F40F8.1 UMP-CMP kinase 2, Caenorhabditis elegans [Q20230]

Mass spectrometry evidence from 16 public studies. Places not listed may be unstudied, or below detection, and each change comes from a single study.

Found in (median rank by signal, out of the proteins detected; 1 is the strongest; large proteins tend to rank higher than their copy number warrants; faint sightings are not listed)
* L4 larva [no. 1800 of 6000 (1 study)]
* whole organism [no. 1500 of 3800 (5 studies, 1200 to 2400)]
* young adult [no. 1700 of 4900 (1 study)]
* whole animal [no. 1700 of 4300 (1 study)]
* whole body [no. 1900 of 5100 (6 studies, 1100 to 2600)]
* dauer larva [no. 1600 of 3100 (1 study)]

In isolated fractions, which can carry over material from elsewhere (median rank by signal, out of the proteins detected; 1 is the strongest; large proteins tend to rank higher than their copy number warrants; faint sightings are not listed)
* whole-animal lysate, soluble fraction [no. 1000 of 4000 (1 study)]

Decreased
* insoluble protein aggregates from Caenorhabditis elegans; day 6 vs day 0, wild type: 1.7× (n=3)